== Glycine max rpoA DNA-directed RNA polymerase subunit alpha ==

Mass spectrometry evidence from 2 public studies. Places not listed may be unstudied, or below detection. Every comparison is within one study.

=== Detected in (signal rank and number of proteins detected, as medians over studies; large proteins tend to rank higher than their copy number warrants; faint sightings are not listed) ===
- leaf | rank 2300 of 7200 (1 study)
- root | rank 3800 of 5500 (1 study)

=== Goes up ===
- roots including hypocotyl of 4-day-old soybean seedlings, cultivar Enrei; flooding (2 days) vs non-flooded, in wild type: 2.2x (n=3)